**Aedes aegypti 5579924 (ribonuclease III)**

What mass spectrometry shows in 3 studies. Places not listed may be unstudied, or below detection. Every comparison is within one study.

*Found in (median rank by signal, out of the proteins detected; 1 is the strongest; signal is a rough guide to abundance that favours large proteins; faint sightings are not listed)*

• Aag-2 cells (Aedes aegypti with Chikungunya virus); no. 270 of 1300 (1 study)
• Aag-2 cells; no. 300 of 1400 (1 study)
• testis (Aedes aegypti with Wolbachia pipientis); no. 520 of 2400 (1 study)
• midgut; no. 840 of 2900 (1 study)

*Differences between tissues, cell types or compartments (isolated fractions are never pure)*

• early embryo vs testis [Aedes aegypti]: quantified only in testis (n=3)